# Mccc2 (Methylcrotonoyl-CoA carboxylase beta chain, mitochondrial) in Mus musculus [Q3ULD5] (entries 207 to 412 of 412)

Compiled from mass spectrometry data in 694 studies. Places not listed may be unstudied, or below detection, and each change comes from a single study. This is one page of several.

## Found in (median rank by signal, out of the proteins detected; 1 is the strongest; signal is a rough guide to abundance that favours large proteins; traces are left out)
- paw skin  rank 2800 of 6900 (2 studies, 2800 to 2900)
- primary myoblasts  rank 2400 of 5000 (2 studies, 2000 to 2800)
- back skin  rank 2100 of 3600 (1 study)
- bEnd.3 cells  rank 2500 of 5300 (2 studies, 2200 to 2800)
- tenocytes  rank 2700 of 6200 (1 study)
- bone marrow inflammatory monocytes  rank 2800 of 6700 (1 study)
- T cells  rank 2700 of 6100 (3 studies, 2300 to 4400)
- brainstem  rank 2000 of 3300 (1 study)
- bone marrow-derived dendritic cells (Mus musculus with Murine coronavirus)  rank 1800 of 2600 (1 study)
- peritoneal exudate cells  rank 2400 of 4700 (1 study)
- peritoneal macrophages  rank 2900 of 6800 (1 study)
- MutuDC cells  rank 2900 of 6400 (1 study)
- lineage-negative bone marrow cells  rank 2300 of 4000 (1 study)
- preosteoclasts  rank 2700 of 5600 (1 study)
- immortalized bone marrow-derived macrophages  rank 2600 of 5100 (3 studies, 2400 to 2900)
- AML12 cells  rank 2300 of 4100 (3 studies, 1200 to 2500)
- hematopoietic progenitor cells  rank 2900 of 6600 (1 study)
- blood progenitor cells  rank 3300 of 8300 (1 study)
- immortalized macrophages  rank 2600 of 4900 (1 study)
- liver sinusoidal endothelial cells  rank 3000 of 6500 (1 study)
- embryonic stem cells  rank 2600 of 5100 (22 studies, middle half 2300 to 3000)
- Hoxb8-derived macrophages  rank 2600 of 5100 (2 studies, 2500 to 2800)
- bone marrow-derived macrophages  rank 2800 of 5600 (6 studies, 1500 to 3600)
- lymph node T cells  rank 3100 of 7000 (1 study)
- embryonic fibroblasts  rank 3000 of 6400 (20 studies, middle half 2400 to 3300)
- spermatogonia  rank 3300 of 7300 (1 study)
- C2C12 cells  rank 3000 of 6100 (2 studies, 2800 to 3200)
- preCFU-E bone marrow progenitors  rank 2600 of 4400 (1 study)
- liver endothelial cells  rank 2500 of 4100 (1 study)
- B16-F10 cells  rank 3400 of 7400 (1 study)
- CD8+ T cells  rank 3300 of 6800 (10 studies, middle half 2900 to 4200)
- neural retina  rank 3200 of 6200 (2 studies, 2400 to 3900)
- cultured microglia  rank 3400 of 7000 (1 study)
- preMegE bone marrow progenitors  rank 2700 of 4200 (1 study)
- round spermatids  rank 3000 of 5200 (1 study)
- calvarial osteoblasts  rank 2900 of 4800 (1 study)
- activated B cells  rank 3700 of 7800 (2 studies, 3600 to 3700)
- spinal cord macrophages  rank 3800 of 8400 (1 study)
- forebrain excitatory neurons  rank 2900 of 4700 (1 study)
- BMA3.1A7 cells  rank 3100 of 5500 (1 study)
- J774A.1 cells  rank 3300 of 5900 (1 study)
- Th2 cells  rank 3700 of 7200 (2 studies, 3300 to 4200)
- peritoneal mast cells  rank 3000 of 4700 (1 study)
- blood myeloid cells  rank 3500 of 6000 (1 study)
- pelvis  rank 3500 of 6100 (1 study)
- CGR8 cells  rank 3500 of 6000 (1 study)
- NIH-3T3 cells  rank 2900 of 4300 (1 study)
- E0771 cells  rank 3500 of 6000 (1 study)
- MEF cells  rank 3300 of 5100 (1 study)
- pluripotent stem cells  rank 4000 of 7000 (1 study)
- bone marrow  rank 4200 of 7600 (2 studies, 3700 to 4600)
- pericytes  rank 3400 of 5000 (1 study)
- forearm bone  rank 3900 of 6400 (1 study)
- pancreatic cancer cells  rank 4100 of 7100 (1 study)
- AML cells  rank 3900 of 5600 (1 study)
- femur  rank 4200 of 6200 (1 study)
- hippocampal graft (Homo sapiens with Mus musculus)  rank 4800 of 7600 (1 study)

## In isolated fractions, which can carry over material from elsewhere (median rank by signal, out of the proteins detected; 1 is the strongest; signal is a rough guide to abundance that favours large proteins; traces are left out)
- kidney tubular epithelial cells, mitochondria  rank 91 of 1400 (1 study)
- brown adipose tissue, mitochondria  rank 98 of 1100 (7 studies, 60 to 190)
- kidney, mitochondria  rank 110 of 1100 (2 studies, 100 to 110)
- kidney, extracted fraction  rank 180 of 2300 (1 study)
- liver, mitochondria  rank 170 of 1600 (9 studies, middle half 160 to 260)
- liver, cytoplasm  rank 410 of 6600 (1 study)
- embryonic stem cells, cell surface  rank 160 of 1000 (1 study)
- heart left ventricle, soluble fraction  rank 320 of 3800 (1 study)
- heart, mitochondria  rank 160 of 890 (11 studies, middle half 140 to 210)
- heart, membranes  rank 330 of 3800 (2 studies, 300 to 370)
- skeletal muscle, mitochondria  rank 170 of 800 (2 studies, 160 to 170)
- kidney, nuclear extract  rank 510 of 7200 (1 study)
- liver, nuclear extract  rank 520 of 6500 (1 study)
- striatum, synaptic mitochondria  rank 220 of 1000 (1 study)
- brown adipocytes, mitochondria  rank 460 of 3200 (1 study)
- liver, extracellular vesicles  rank 340 of 1400 (1 study)
- primary hepatocytes, insoluble fraction  rank 430 of 2200 (1 study)
- gastrocnemius muscle, soluble fraction  rank 630 of 4300 (1 study)
- skeletal muscle, cytosol  rank 400 of 1500 (1 study)
- brain, mitochondria  rank 540 of 2700 (2 studies, 430 to 660)
- gonadal white adipocytes, culture medium  rank 950 of 6900 (1 study)
- pancreas, soluble fraction  rank 740 of 4000 (1 study)
- brain, membranes  rank 770 of 4300 (2 studies, 680 to 870)
- cerebellum, synaptic membranes  rank 720 of 3000 (1 study)
- liver, membranes  rank 800 of 3500 (1 study)
- GT1-7 cells, light organelle pellet  rank 840 of 3500 (1 study)
- prefrontal cortex, synaptic membranes  rank 800 of 3100 (1 study)
- striatum, synaptic membranes  rank 860 of 3000 (1 study)
- cerebral cortex, synaptoneurosomes  rank 1500 of 8600 (1 study)
- mesothelial cells, membranes  rank 1300 of 6000 (1 study)
- lung, nuclear extract  rank 1500 of 7400 (1 study)
- brain and spinal cord, myelin  rank 1200 of 4400 (1 study)
- striatum, synaptosomes  rank 1700 of 7800 (1 study)
- hippocampus, synaptosomes  rank 1500 of 6400 (2 studies, 1400 to 1700)
- brain microvessels, microvascular fragments  rank 1800 of 9100 (1 study)
- cerebral cortex, synaptosomes  rank 1700 of 6400 (2 studies, 1300 to 2100)
- bone marrow, membranes  rank 2000 of 8500 (1 study)
- cortical neuron soma, soma  rank 1700 of 5800 (1 study)
- small intestinal epithelial cells, membranes  rank 1900 of 6400 (1 study)

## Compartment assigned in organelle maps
- mitochondrion  cortical neurons, liver, E14TG2a cells, RAW264.7 cells

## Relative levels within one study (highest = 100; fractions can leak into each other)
- kidney mitochondria 100, brown adipose tissue mitochondria 79, liver mitochondria 71, heart mitochondria 49
- left ventricle 100, right ventricle 95, left atrium 38, right atrium 35
- kidney 100, liver 73, brain 42
- kidney 100, lung 12, spleen 1, thymus 1
- BV-2 cells 100, microglia 80, cultured microglia 35
- kidney 100, liver 73, brain 27
- heart 100, subcutaneous white adipose tissue 81, gonadal adipose tissue 80, kidney 55, down to bone marrow 4
- dorsal spinal cord 100, sciatic nerve 82, dorsal root ganglion 59, paw skin 43
- fractions of 4T1 cells: blebbisomes 100, motile vesicles 87, 2800 g pellet 60, large extracellular vesicles 13, down to small extracellular vesicles 1

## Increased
- aorta segments of adult male Ldlr-/- mice; angiotensin II infusion vs saline: 1.6x (n=48)
- blastocysts from C57BL/6J female x PWK/PhJ male mice, cultured in vitro from 8-cell embryos vs full-grown oocytes of C57BL/6J female mice; blastocyst vs full-grown oocyte: 22x (n=2)
- brain of C57BL/6J mice; 4 weeks vs 1 week of age: 1.7x (n=9)
- brown adipose tissue of mice; 12 weeks high-fat diet vs chow diet, in wild type: 1.3x (n=4)
- isolated colonic epithelial cells of mice; Citrobacter rodentium infection (14 days) vs uninfected, in epithelial Dhps-deleted mice: 4.5x (n=3)
- mouse embryonic fibroblasts and early iPSC colonies during reprogramming with Yamanaka factors; CYLD-deficient vs wild-type, day 3 of reprogramming: 2x (n=3)
- mouse embryonic fibroblasts and early iPSC colonies during reprogramming with Yamanaka factors; CYLD-deficient vs wild-type, day 4 of reprogramming: 1.9x (n=3)
- immortalized mouse embryonic fibroblasts; Lonp1 siRNA knockdown (48 h) vs non-targeting siRNA: quantified only in LONP1 KD (n=3)
- mouse E14 embryonic stem cells; mTOR inhibitor (48 h) vs untreated: 1.8x (n=3)
- gastrocnemius muscle of adult male mice; COX10 knockout vs wild type: 1.7x (n=3)
- kidney of C57BL/6J mice; 4 weeks vs 1 week of age: 3.2x (n=10)
- liver tissue of adult male C57BL/6N mice on a high-fat diet; IMT vs vehicle, both on a high-fat diet: 1.6x (n=3)
- liver of C57BL/6J mice; 4 weeks vs 1 week of age: 2x (n=10)
- cytoplasmic fraction of livers from 3-month-old C57BL/6 mice; p62 T352A knock-in vs p62 wild type, both with hepatocyte Atg7 knockout: 1.9x
- primary hepatocytes isolated from liver of adult male C57BL/6NTac mice and 2D-cultured vs liver of adult male C57BL/6NTac mice; 24 h 2D culture of primary hepatocytes vs whole liver: 3.3x (n=8)
- subcutaneous white adipose tissue of male C57BL/6J mice; cold (5 °C) vs thermoneutral (30 °C), 3 weeks: 1.8x (n=5)
- testes of adult mice; Mov10l1 conditional knockout vs littermate control: 2.7x (n=5)

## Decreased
- 3T3-L1 adipocytes differentiated in culture; Lactobacillus reuteri lysate vs untreated, day 8 of differentiation: 3.3x (n=4)
- primary B cells from mouse lymph nodes, activated in culture; LPS + IL-4 stimulation vs naive: 1.9x (n=3)
- primary B cells from mouse lymph nodes; activated vs naive: 3.3x (n=3)
- CD19+ B cells sorted from lymph nodes of adult C57BL/6 mice; LPS and IL-4 (24 h) vs naive: 1.8x (n=3)
- B cells purified from lymph nodes of adult C57BL/6 mice; anti-CD40 (40 h) vs naive: 1.8x (n=3)
- B cells purified from lymph nodes of adult C57BL/6 mice; anti-IgM (40 h) vs naive: 2.4x (n=3)
- B cells purified from lymph nodes of adult C57BL/6 mice; anti-IgM + anti-CD40 (40 h) vs naive: 2.6x (n=3)
- B cells purified from lymph nodes of adult C57BL/6 mice; anti-IgM + anti-CD40 + IL-4 (40 h) vs naive: 2.6x (n=3)
- B cells purified from lymph nodes of adult C57BL/6 mice; anti-IgM + IL-4 (40 h) vs naive: 1.8x (n=3)
- brain of mice; aged vs postnatal day 25: 2.2x (n=3)
- brown adipose tissue of adult mice; germline Ucp1 knockout vs wild type: 1.4x (n=8)
- CD8+ T cells from wild-type mice; CD3/CD28 stimulation for 48 h vs not stimulated, Foxk1 knockout: 2.2x (n=4)
- EpCAM+ colonic epithelial cells sorted from distal colon of C57BL/6 mice; wild-type C. rodentium-attached cells (6 dpi) vs uninfected: 1.9x (n=3)
- EpCAM+ colonic epithelial cells sorted from distal colon of C57BL/6 mice; CRM12 C. rodentium-attached cells (6 dpi) vs uninfected: 1.6x (n=3)
- in vitro activated cytotoxic T lymphocytes from mouse, maintained in IL-2; Usp30 knockout vs wild type, IL-2 maintained: 3.6x (n=4)
- in vitro activated cytotoxic T lymphocytes from mouse, maintained in IL-2; Usp30 knockout vs wild type, both restimulated with anti-CD3 for 4.5 h: 2.2x (n=4)
- in vitro activated cytotoxic T lymphocytes from mouse, maintained in IL-2; Usp30 knockout vs wild type, both restimulated with anti-CD3 for 4.5 h plus cycloheximide: 3.8x (n=4)
- mouse embryonic fibroblasts and early iPSC colonies during reprogramming with Yamanaka factors; day 3 vs day 0 of reprogramming, wild-type: 1.7x (n=3)
- epididymal visceral white adipose tissue of mice; 8 weeks high-fat diet vs 8 weeks regular chow: 8.2x (n=5)
- epididymal visceral white adipose tissue of mice; 4 weeks high-fat diet then 4 weeks chow vs 8 weeks regular chow: 5.4x (n=5)
- forepaws of mice; RDEB vs wild type, 3-4 weeks old: quantified only in WT 4 wk (n=3)
- medium conditioned for 24 h by gonadal white adipose tissue adipocytes from high-fat-diet-fed mice; medium from Atg7 knockout adipocytes vs medium from wild type adipocytes, both on high-fat diet: 2.3x (n=4)
- hearts of 26-day-old Bud23 fl/fl mice; Bud23 knockout (Mck-Cre) vs Cre-negative littermate control: 2x (n=3)
- ultrapure mitochondria isolated from hearts of 17-week-old mice; Ssbp1 knockout vs control: 1.3x (n=5)
- heart tissue of mice; heterozygous Chchd10 mutant knock-in vs wild type: 2.5x (n=4)
- heart of young mice; cardiac-specific Cox10 knockout vs wild type: 1.5x (n=5)
- Percoll-purified mitochondria from hearts of mice; Tfam knockout vs control: 1.6x (n=2)
- Percoll-purified mitochondria from hearts of mice; Mterf4 knockout vs control: 2.1x (n=4)
- Percoll-purified mitochondria from hearts of mice; Lrpprc knockout vs control: 1.8x (n=3)
- heart tissue of mice; Barth syndrome model vs wild type, both given solvent: 2.8x (n=3)
- hearts of mice; Rbm20-R636Q homozygous (DCM) vs wild type, both given PBS: 1.6x (n=4)
- NP-40 soluble fraction of left ventricles of 14-17 week old mice; Rbm20 P635L knock-in vs wild type: 1.4x (n=6)
- NP-40 soluble fraction of left ventricles of 14-17 week old mice; Rbm20 R636Q knock-in vs wild type: 1.5x (n=6)
- immortalized adult-derived mouse microglial (IMG) cells; LPS (24 h) vs untreated, in wild type cells: 1.6x (n=3)
- immortalized adult-derived mouse microglial (IMG) cells; LPS (24 h) vs untreated, in Kdm5b knockout cells: 1.6x (n=3)
- immortalized mouse macrophages (wild type); LPS (6 h) vs untreated: 1.6x (n=3)
- immortalized mouse macrophages (wild type); LPS (24 h) vs untreated: 2x (n=3)
- immortalized mouse macrophages with CRISPR MARCKS knockout; LPS (24 h) vs untreated, in MARCKS knockout cells: 2x (n=3)
- inguinal white adipose tissue of adult male C57BL/6J mice; high-fat diet-induced obesity vs chow-fed control: 1.6x (n=5)
- intestinal epithelial cells isolated from the colon of mice; wild-type Citrobacter rodentium infection vs uninfected: 1.5x (n=2)
- kidney of adult mice; unilateral ureteral obstruction vs sham operation: 13x (n=5)
- kidney of mice with hepatocyte-specific Uox deletion and control mice; liver-specific Uox knockout vs control: 1.9x (n=6)
- mitochondria isolated from liver of adult C3H/HeJ mice; DEN-induced tumor vs nontumor tissue of DEN-treated mice: 1.6x (n=9)
- liver of C57BL/6N-background mice; Apc/Smad4 intestinal cancer cachexia vs wild-type littermates, females: 1.3x (n=2)
- liver of C57BL/6N-background mice; Apc/Smad4 intestinal cancer cachexia vs wild-type littermates, males: 1.4x (n=2)
- liver of BALB/c nude mice; SEKI melanoma xenograft cachexia vs tumour-free controls, females: 1.3x (n=2)
- liver of male C57BL/6 mice; CCl4 vs olive oil control: 1.3x (n=3)
- livers of adult female mice after 24 h fasting; hepatocyte Tsc1 knockout with RagA GTP vs wild type: 1.6x (n=4)
- liver of mice; advanced NASH (fibrotic) vs normal: 1.5x (n=8)
- cytoplasmic fraction of livers from 3-month-old C57BL/6 mice; hepatocyte-specific Atg7 knockout vs control: 1.8x
- cytoplasmic fraction of livers from 3-month-old C57BL/6 mice; hepatocyte Atg7 knockout with p62 S351A vs control: 1.6x
- mouse MH22a hepatoma cells; tirapazamine-resistant subline (kept in 5 µM tirapazamine) vs parental line: 1.4x (n=3)
- NIH 3T3 mouse fibroblasts embedded in 3D collagen type I matrices; anoxia vs normoxia, both in stiff collagen matrix: 2.4x (n=3)
- oocytes isolated from mouse ovaries; postnatal day 21 vs day 15: 1.7x (n=6)
- right ventricle of mice; Pkp2 conditional knockout vs control: 1.8x (n=5)
- visceral white adipose tissue of adult male C57BL/6 mice; high-fat diet vs control diet: 1.8x (n=6)

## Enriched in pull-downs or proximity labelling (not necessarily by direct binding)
- immunoprecipitates from brain hemispheres of newborn (P0) mice; anti-MYT1L pull-down vs IgG control, in homozygous Myt1l mutant mice: 3x (n=3)
- APEX2 proximity-labelling streptavidin pull-downs from mouse C2C12 myoblasts; Twinkle-K320E-APEX2 vs empty vector: quantified only in K320E-APEX2 (n=3)
- anti-GR ChIP pull-downs from mouse embryonic fibroblasts; anti-GR pull-down vs IgG pull-down, in wild-type cells: 2.4x (n=3)
- anti-MCCA immunoprecipitates from heart lysates of mice; MCCA antibody IP vs IgG IP, mitolnc-deficient mice: 280x (n=3)
- antibody-guided proximity-labeling pull-downs from mouse RAW264.7 macrophage cells; SSBP1 antibody vs PABPC1 antibody: 3.1x (n=3)
- anti-DDX41 or IgG immunoprecipitates from mouse retina; anti-DDX41 pull-down from wild-type vs IgG control pull-down: 4.1x (n=4)

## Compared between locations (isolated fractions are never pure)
- extracellular vesicles from mouse 4T1 breast cancer cells; MoVes vs small EVs: 100x higher (n=3)
- extracellular vesicles from mouse 4T1 breast cancer cells; MoVes vs large EVs: 5.9x higher (n=3)
- Mus musculus; abscess interface vs cortex, 10 days post infection: quantified only in Cortex 10 dpi (n=2)
- Mus musculus; isolated brain endothelial cells vs full brain tissue: 1.8x higher (n=4)
- Mus musculus synaptic membranes; cerebellum vs hippocampus, males: 1.6x higher (n=4)
- Mus musculus; dorsal spinal cord vs dorsal root ganglia: 1.7x higher (n=6)
- Mus musculus mitochondria; heart vs brown adipose tissue: 1.5x lower (n=5)
- Mus musculus mitochondria; heart vs skeletal muscle mitochondria, fed: 1.6x higher (n=5)
- Mus musculus; kidney vs brain: 2.3x higher (n=2)
- Mus musculus; kidney vs brain: 3.7x higher (n=2)
- Mus musculus; abscess vs cortex, 4 days post infection: 4.7x lower (n=3)
- heart tissue of mice; left atrium vs left ventricle: 2.6x lower (n=3)
- Mus musculus; liver vs brain: 1.7x higher (n=2)
- Mus musculus liver; pericentric heterochromatin vs whole nuclei, liver: quantified only in liver nuclei (n=3)
- Mus musculus; liver vs brain: 2.7x higher (n=2)
- Mus musculus; lung vs kidney: 9.1x lower (n=3)
- Mus musculus nuclear extract; lung vs liver, ZT7: 2.9x lower (n=3)
- Mus musculus nuclear extract; lung vs liver, ZT10: 6.6x lower (n=3)
- heart tissue of mice; right atrium vs right ventricle: 2.7x lower (n=3)
- Mus musculus; telencephalon vs cerebellum: 1.3x higher (n=4)
- Mus musculus; thymus vs spleen: 4.3x lower (n=3)